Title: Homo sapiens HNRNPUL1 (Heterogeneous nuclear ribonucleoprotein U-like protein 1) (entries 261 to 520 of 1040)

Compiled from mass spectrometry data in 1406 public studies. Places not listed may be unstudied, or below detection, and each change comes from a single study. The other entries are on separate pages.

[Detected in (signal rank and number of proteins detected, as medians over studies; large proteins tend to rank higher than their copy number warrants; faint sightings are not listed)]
• HEK293 cells: no. 660 of 5400 (53 studies, middle half 480 to 910)
• HEK293T cells (Homo sapiens with Human immunodeficiency virus 1): no. 250 of 800 (1 study)
• iPSC-derived cardioids: no. 610 of 4600 (1 study)
• osteoblasts: no. 760 of 7100 (1 study)
• leukemic stem/progenitor cells: no. 800 of 7800 (1 study)
• ovarian carcinoma: no. 600 of 4400 (1 study)
• OCI cells: no. 480 of 2900 (1 study)
• Huh7 cells (Homo sapiens with MERS coronavirus): no. 750 of 6900 (1 study)
• MIA PaCa-2 cells: no. 650 of 5200 (11 studies, middle half 570 to 800)
• hCMEC/D3 cells: no. 670 of 5500 (2 studies, 210 to 1100)
• Mono-Mac-6 cells: no. 700 of 6000 (1 study)
• prostate cancer cells: no. 830 of 8400 (2 studies, 720 to 940)
• Huh7 cells: no. 760 of 6900 (13 studies, middle half 520 to 1000)
• differentiated neural progenitor cells: no. 700 of 5900 (1 study)
• ovarian clear cell carcinoma cells: no. 720 of 6100 (1 study)
• metastatic pancreatic ductal adenocarcinoma tumor: no. 760 of 7000 (1 study)
• SK-N-SH cells: no. 530 of 3300 (1 study)
• NCI-H1650 cells: no. 530 of 3300 (1 study)
• THP-1 cells (Homo sapiens with Mycobacterium marinum): no. 510 of 3100 (1 study)
• SH-SY5Y cells: no. 770 of 7100 (16 studies, middle half 500 to 920)
• NLF cells: no. 550 of 3600 (1 study)
• SK-N-SH cells (Homo sapiens with West Nile virus): no. 520 of 3200 (1 study)
• DAOY cells: no. 710 of 5900 (2 studies, 560 to 870)
• MDA-MB-231-LM2 cells: no. 690 of 5600 (1 study)
• VL-17A cells: no. 720 of 6100 (1 study)
• low-density neutrophils: no. 530 of 3200 (1 study)
• OECM-1 cells: no. 760 of 6700 (1 study)
• low-grade serous ovarian cancer cells: no. 540 of 3400 (1 study)
• monocytes (Homo sapiens with Zika virus): no. 500 of 2800 (1 study)
• AML cells: no. 720 of 6000 (3 studies, 310 to 750)
• THP-1 macrophages (Homo sapiens with Vaccinia virus): no. 790 of 7200 (1 study)
• MM6 cells: no. 720 of 5900 (1 study)
• MDA-MB-231 cells: no. 600 of 4100 (40 studies, middle half 460 to 850)
• CD4+ CAR-T cells: no. 670 of 5100 (1 study)
• pancreatic cancer cells: no. 740 of 6300 (3 studies, 700 to 1500)
• BPH1 cells: no. 370 of 1600 (1 study)
• BT-474 cells: no. 720 of 5800 (4 studies, 190 to 1000)
• LPS141 cells: no. 760 of 6600 (1 study)
• HEK293 Flp-In cells: no. 860 of 8400 (1 study)
• HPNE cells: no. 660 of 4900 (1 study)
• naive B cells: no. 540 of 3300 (2 studies, 480 to 600)
• HPAC cells: no. 460 of 2400 (3 studies, 250 to 600)
• SK-OV-3 cells: no. 620 of 4400 (4 studies, 380 to 860)
• iPSC-derived neurons: no. 780 of 6800 (6 studies, 430 to 4700)
• MCF7-TR cells: no. 530 of 3100 (1 study)
• Caki-2 cells: no. 430 of 2100 (2 studies, 380 to 490)
• hTERT RPE-1 cells: no. 800 of 7100 (3 studies, 530 to 820)
• stem cell-derived cardiomyocyte aggregates: no. 600 of 4000 (1 study)
• skin tumor: no. 770 of 6500 (1 study)
• DU145 cells: no. 750 of 6200 (2 studies, 520 to 980)
• cortical organoids: no. 660 of 4800 (5 studies, 400 to 760)
• skin-derived mast cells: no. 610 of 4100 (1 study)
• craniopharyngioma: no. 580 of 3600 (1 study)
• differentiated SH-SY5Y cells: no. 350 of 1300 (1 study)
• 2102Ep cells: no. 550 of 3200 (1 study)
• SW480 cells: no. 780 of 6500 (9 studies, middle half 520 to 860)
• HEK293T cells: no. 700 of 5200 (47 studies, middle half 560 to 950)
• HK-2 cells (Homo sapiens with Severe acute respiratory syndrome coronavirus 2): no. 640 of 4300 (1 study)
• BT40 cells: no. 660 of 4600 (1 study)
• Caco-2 cells (Homo sapiens with Severe acute respiratory syndrome coronavirus 2): no. 700 of 5100 (4 studies, 440 to 760)
• PLB-985 cells: no. 760 of 5900 (1 study)
• SD-1 cells: no. 740 of 5700 (1 study)
• MEG-01 cells: no. 840 of 7300 (2 studies, 500 to 1200)
• articular chondrocytes: no. 840 of 7200 (1 study)
• HFF-1 cells (Homo sapiens with Human betaherpesvirus 5): no. 710 of 5100 (1 study)
• iPSC-derived astrocytes: no. 820 of 6800 (4 studies, 560 to 1100)
• BT-20 cells: no. 770 of 6000 (2 studies, 340 to 1200)
• HFFF-TERT fibroblasts (Homo sapiens with human cytomegalovirus): no. 760 of 5800 (1 study)
• BxPC-3 cells: no. 580 of 3300 (3 studies, 570 to 820)
• bone marrow leukemic blasts: no. 460 of 2200 (1 study)
• UPMM2 cells: no. 550 of 3000 (1 study)
• BE(2)-C cells: no. 740 of 5400 (2 studies, 700 to 780)
• KM12 cells: no. 740 of 5500 (2 studies, 490 to 1000)
• T cells: no. 620 of 3700 (7 studies, 320 to 1400)
• fibroblasts (Homo sapiens with human cytomegalovirus): no. 820 of 6600 (1 study)
• lymphoblastoid cells: no. 610 of 3600 (2 studies, 530 to 680)
• cartilage chondrocytes: no. 560 of 3100 (1 study)
• valve interstitial cells: no. 880 of 7600 (1 study)
• IMR-32 cells: no. 570 of 3200 (1 study)
• iPSC-derived podocytes: no. 590 of 3400 (1 study)
• glioblastoma stem cells: no. 560 of 2900 (2 studies, 410 to 700)
• iPSC-derived cortical neurons: no. 760 of 5500 (2 studies, 510 to 1000)
• iPSC-derived microglia: no. 830 of 6500 (3 studies, 640 to 1100)
• induced neurons: no. 790 of 5900 (5 studies, 440 to 1200)
• NCI-H838 cells: no. 580 of 3100 (1 study)
• kidney organoids: no. 650 of 3800 (2 studies, 570 to 730)
• GAMG cells: no. 870 of 7000 (2 studies, 560 to 1200)
• HEK293T cells (Homo sapiens with Human immunodeficiency virus 2): no. 300 of 820 (1 study)
• NCI-H2030 cells: no. 790 of 5600 (2 studies, 720 to 860)
• mammary epithelial and breast cancer cell lines: no. 690 of 4300 (1 study)
• NCI-H23 cells: no. 780 of 5400 (2 studies, 690 to 860)
• OCI-AML2 cells: no. 770 of 5200 (2 studies, 570 to 970)
• LN-229 cells: no. 570 of 2900 (1 study)
• pericytes: no. 860 of 6500 (1 study)
• U-87 MG cells: no. 760 of 5200 (4 studies, 730 to 860)
• prostate cancer organoids: no. 900 of 7100 (1 study)
• hESC-derived organoids: no. 900 of 7200 (1 study)
• 22Rv1 cells: no. 760 of 5100 (9 studies, middle half 440 to 1100)
• AsPC-1 cells: no. 680 of 4000 (3 studies, 670 to 720)
• MRC-5 cells: no. 740 of 4700 (2 studies, 540 to 940)
• endothelial cells: no. 560 of 2700 (2 studies, 460 to 650)
• RPTEC/TERT1 cells: no. 630 of 3300 (2 studies, 580 to 670)
• OCI-AML5 cells: no. 830 of 5900 (1 study)
• SIG-M5 cells: no. 830 of 5800 (1 study)
• CD8+ T cell clones: no. 580 of 2800 (1 study)
• HCT116 cells: no. 780 of 5100 (34 studies, middle half 660 to 1100)
• LUHMES cells: no. 750 of 4700 (2 studies, 450 to 1100)
• HUVEC: no. 870 of 6300 (6 studies, 660 to 1000)
• brain organoids (Homo sapiens with Oropouche virus): no. 790 of 5200 (1 study)
• SK-MEL-147 cells: no. 980 of 8000 (1 study)
• MKN cells: no. 520 of 2200 (1 study)
• breast cell lines: no. 530 of 2300 (1 study)
• KARPAS-45 cells: no. 640 of 3400 (1 study)
• ECRF24 cells: no. 630 of 3300 (1 study)
• U251 cells: no. 810 of 5400 (3 studies, 700 to 1100)
• 451Lu cells: no. 700 of 4000 (1 study)
• OVCAR-8 cells: no. 860 of 6000 (3 studies, 420 to 1200)
• NB4 cells: no. 780 of 4900 (2 studies, 760 to 800)
• SK-BR-3 cells: no. 830 of 5600 (3 studies, 640 to 1100)
• cancer-associated fibroblasts: no. 910 of 6700 (2 studies, 490 to 1300)
• endothelial colony forming cells: no. 1000 of 8300 (1 study)
• Expi293F cells: no. 650 of 3400 (1 study)
• NCI-H660 cells: no. 1100 of 9500 (1 study)
• liver sinusoidal endothelial cells: no. 920 of 6800 (1 study)
• HL-60 cells: no. 690 of 3800 (5 studies, 410 to 970)
• AMO-1 cells: no. 700 of 3900 (2 studies, 520 to 890)
• HFF-1 cells: no. 770 of 4700 (4 studies, 640 to 980)
• LX-2 cells: no. 960 of 7300 (2 studies, 760 to 1200)
• organotypic epidermis: no. 920 of 6700 (1 study)
• CHME3 cells: no. 690 of 3800 (1 study)
• 293T cells: no. 830 of 5400 (2 studies, 580 to 1100)
• RT-112 cells: no. 570 of 2600 (2 studies, 350 to 800)
• brain microvascular endothelial cells: no. 790 of 4900 (5 studies, 640 to 860)
• enteroids: no. 900 of 6300 (1 study)
• MCF7 cells: no. 740 of 4200 (35 studies, middle half 530 to 940)
• differentiated neurons: no. 650 of 3200 (1 study)
• SK-N-BE(2) cells (Homo sapiens with Human alphaherpesvirus 3): no. 860 of 5600 (1 study)
• bone marrow mesenchymal stem cells: no. 850 of 5500 (2 studies, 550 to 1200)
• skin fibroblasts: no. 700 of 3800 (9 studies, middle half 560 to 1100)
• CuFi-5 cells: no. 700 of 3700 (1 study)
• pancreatic tumor epithelium: no. 650 of 3200 (1 study)
• metastatic tumor: no. 520 of 2100 (1 study)
• K029A cells: no. 940 of 6600 (1 study)
• SNU-423 cells: no. 940 of 6600 (1 study)
• THP-1 macrophages: no. 730 of 4000 (10 studies, middle half 630 to 890)
• foreskin fibroblasts: no. 630 of 3000 (3 studies, 540 to 1000)
• naive pluripotent stem cells: no. 760 of 4300 (1 study)
• WPMY-1 cells: no. 640 of 3100 (1 study)
• kidney tubulointerstitium: no. 960 of 6800 (1 study)
• breast tumor: no. 710 of 3700 (8 studies, middle half 620 to 800)
• nasal epithelium ALI culture: no. 770 of 4300 (1 study)
• neural retina: no. 340 of 810 (1 study)
• CD8+ T cells: no. 570 of 2400 (4 studies, 480 to 740)
• monocytes: no. 630 of 2900 (4 studies, 360 to 910)
• midbrain organoids: no. 780 of 4400 (2 studies, 560 to 1000)
• neutrophils: no. 650 of 3100 (4 studies, 230 to 930)
• cardiac organoids: no. 860 of 5200 (2 studies, 750 to 970)
• HEL cells: no. 880 of 5500 (1 study)
• lung tumor: no. 810 of 4700 (5 studies, 440 to 2100)
• OCI-AML3 cells: no. 780 of 4300 (3 studies, 610 to 1000)
• pancreatic stellate cells: no. 620 of 2800 (2 studies, 610 to 640)
• synovial fibroblasts: no. 920 of 6000 (1 study)
• SK-N-BE(2) cells: no. 960 of 6600 (2 studies, 730 to 1200)
• PL45 cells: no. 590 of 2500 (1 study)
• H441 cells: no. 1000 of 7600 (3 studies, 900 to 1500)
• Ramos cells: no. 800 of 4500 (5 studies, 600 to 980)
• 293T cells (Homo sapiens with Severe acute respiratory syndrome coronavirus 2): no. 1000 of 7600 (1 study)
• H9 embryonic stem cells: no. 810 of 4600 (1 study)
• liver metastasis: no. 1000 of 7000 (1 study)
• trophectoderm-like cells: no. 1100 of 8600 (1 study)
• ACHN cells: no. 710 of 3400 (1 study)
• nasal epithelium ALI culture (Homo sapiens with Severe acute respiratory syndrome coronavirus 2): no. 790 of 4300 (1 study)
• DLD-1 cells: no. 750 of 3800 (9 studies, middle half 660 to 990)
• RPMI-8226 cells: no. 840 of 4900 (3 studies, 530 to 1000)
• SeAx cells: no. 710 of 3500 (1 study)
• LGG275 astrocytoma cells: no. 880 of 5300 (1 study)
• KM12C cells: no. 1000 of 6800 (1 study)
• GSC456 glioblastoma stem cells: no. 1000 of 7000 (1 study)
• mature monocyte-derived dendritic cells (Homo sapiens with human herpesvirus 1): no. 750 of 3800 (1 study)
• brain endothelial cells: no. 1100 of 8500 (1 study)
• lung endothelial cells: no. 1100 of 8500 (1 study)
• KM12SM cells: no. 1000 of 6700 (1 study)
• RERF-LC-KJ cells: no. 700 of 3300 (1 study)
• colon organoids: no. 710 of 3300 (3 studies, 690 to 1000)
• H1299 cells: no. 1000 of 7300 (3 studies, 780 to 1900)
• A2780 cells: no. 970 of 6100 (4 studies, 370 to 1400)
• frontal lobe: no. 670 of 3000 (1 study)
• SW1990 cells: no. 1000 of 7000 (1 study)
• placenta barrier model: no. 1000 of 7000 (1 study)
• SF188 cells: no. 650 of 2800 (1 study)
• CD8+ CAR-T cells: no. 990 of 6400 (1 study)
• bronchial epithelial cells (Homo sapiens with Severe acute respiratory syndrome-related coronavirus): no. 920 of 5400 (1 study)
• HFE cells: no. 510 of 1700 (1 study)
• GP2d cells: no. 980 of 6200 (1 study)
• HMC3 cells: no. 1100 of 8100 (2 studies, 900 to 1400)
• HFFF2 cells (Homo sapiens with Human betaherpesvirus 5): no. 1000 of 6800 (1 study)
• kidney endothelial cells: no. 1200 of 8500 (1 study)
• pancreas: no. 750 of 3600 (6 studies, 500 to 2000)
• SW1463 cells: no. 1200 of 8600 (1 study)
• podocytes: no. 650 of 2700 (2 studies, 570 to 740)
• epithelial cells: no. 680 of 2900 (1 study)
• NUGC cells: no. 600 of 2200 (1 study)
• astrocytes (Homo sapiens with Human immunodeficiency virus 1 with Severe acute respiratory syndrome coronavirus 2): no. 950 of 5600 (1 study)
• EGI-1 cells: no. 970 of 5800 (1 study)
• Caco-2 cells: no. 890 of 4900 (6 studies, 640 to 1600)
• lung airway cells: no. 500 of 1500 (1 study)
• liver endothelial cells: no. 1200 of 8400 (1 study)
• astrocytes (Homo sapiens with Severe acute respiratory syndrome coronavirus 2): no. 960 of 5600 (1 study)
• HPAF-II cells: no. 800 of 3800 (2 studies, 790 to 800)
• iPSC-derived cardiomyocyte differentiation culture: no. 850 of 4400 (1 study)
• melanoma: no. 1100 of 7300 (3 studies, 860 to 1300)
• cortical neurons: no. 600 of 2200 (1 study)
• SCaBER cells: no. 950 of 5400 (1 study)
• bronchial epithelial cells (Homo sapiens with Severe acute respiratory syndrome coronavirus 2): no. 950 of 5400 (1 study)
• neuroepithelial stem cells: no. 740 of 3200 (1 study)
• K562 cells: no. 1000 of 5900 (24 studies, middle half 770 to 1200)
• Huh1 cells: no. 1000 of 5900 (2 studies, 740 to 1300)
• Patu-T cells: no. 680 of 2800 (1 study)
• BLM cells: no. 1200 of 7700 (1 study)
• RD cells (Homo sapiens with Enterovirus A71): no. 670 of 2600 (1 study)
• hepatic stellate cells: no. 1100 of 6400 (1 study)
• bronchial epithelial cells: no. 890 of 4600 (2 studies, 880 to 900)
• HT-1080 cells: no. 940 of 5000 (5 studies, 520 to 1400)
• retina: no. 850 of 4100 (2 studies, 810 to 880)
• MelJuSo cells: no. 940 of 5000 (2 studies, 370 to 1500)
• AC16 cells: no. 1100 of 6500 (2 studies, 970 to 1200)
• OKF6/TERT1 cells: no. 860 of 4100 (1 study)
• cardiac endothelial cells: no. 1200 of 8400 (1 study)
• adipose-derived stem cells: no. 740 of 3100 (1 study)
• blood outgrowth endothelial cells: no. 1200 of 8300 (1 study)
• air-liquid interface bronchial epithelial cultures (Homo sapiens with Rhinovirus C): no. 590 of 1900 (1 study)
• monocyte-derived mature dendritic cells: no. 840 of 3900 (1 study)
• blood neutrophils: no. 790 of 3500 (10 studies, middle half 610 to 1100)
• NT2 cells: no. 1100 of 6100 (2 studies, 960 to 1100)
• HepG2 cells: no. 1000 of 6000 (20 studies, middle half 840 to 1200)
• MO3.13 cells: no. 580 of 1800 (4 studies, 260 to 850)
• ileum: no. 800 of 3500 (1 study)
• CHLA-266 cells: no. 710 of 2700 (1 study)
• OV231 cells: no. 1200 of 7200 (1 study)
• OMM2.5 cells: no. 790 of 3400 (1 study)
• pericytes (Homo sapiens with Severe acute respiratory syndrome coronavirus 2): no. 1100 of 6500 (1 study)
• BJ fibroblasts: no. 680 of 2500 (1 study)
• skin mast cells: no. 740 of 2900 (1 study)
• RPE1 cells: no. 840 of 3800 (4 studies, 440 to 1100)
• SK-MEL-239 cells: no. 930 of 4700 (1 study)
• C1R cells: no. 650 of 2200 (1 study)
• ES-2 cells: no. 960 of 4800 (1 study)
• epidermis of skin equivalent: no. 840 of 3700 (1 study)
• pericytes (Homo sapiens with Human immunodeficiency virus 1 with Severe acute respiratory syndrome coronavirus 2): no. 1100 of 6500 (1 study)
• Tig120 fibroblasts: no. 810 of 3500 (1 study)
• iPSC-derived cardiomyocytes: no. 940 of 4600 (8 studies, middle half 670 to 1100)
• OV81.2 cells: no. 1200 of 7200 (1 study)
• tumor-associated macrophages: no. 950 of 4700 (2 studies, 700 to 1200)
• patient-derived tumoroids: no. 1100 of 6600 (1 study)
• melanoma tumor: no. 730 of 2700 (1 study)
• RCC4 cells: no. 1100 of 6300 (1 study)
• diffuse intrinsic pontine glioma cells: no. 710 of 2600 (1 study)
• bone marrow: no. 870 of 3800 (2 studies, 810 to 920)
• placental villi: no. 790 of 3200 (1 study)
• pancreatic tumor: no. 1000 of 5100 (4 studies, 620 to 1500)